Title: Glyoxylate reductase/hydroxypyruvate reductase (grhpra), Danio rerio

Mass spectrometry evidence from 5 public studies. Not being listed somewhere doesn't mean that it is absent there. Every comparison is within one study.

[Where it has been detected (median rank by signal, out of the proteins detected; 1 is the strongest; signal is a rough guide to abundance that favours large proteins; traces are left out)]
- sperm — no. 750 of 4700 (1 study)
- ventricle — no. 1400 of 5000 (1 study)
- atrium — no. 1600 of 5300 (1 study)
- eye — no. 1700 of 2700 (1 study)
- larval trunk — no. 4200 of 6800 (1 study)

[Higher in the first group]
- day 14 (stationary phase) vs day 8 (exponential phase), in zebrafish PAC2 embryonic cell line cultured cells: 1.8-fold (n=4)
- day 28 (late stationary phase) vs day 4 (early exponential phase), in zebrafish PAC2 embryonic cell line cultured cells: 3.7-fold (n=3)
- day 18 (early stationary phase) vs day 7 (mid-exponential phase), in zebrafish PAC2 embryonic cell line cultured cells: 2.8-fold (n=3)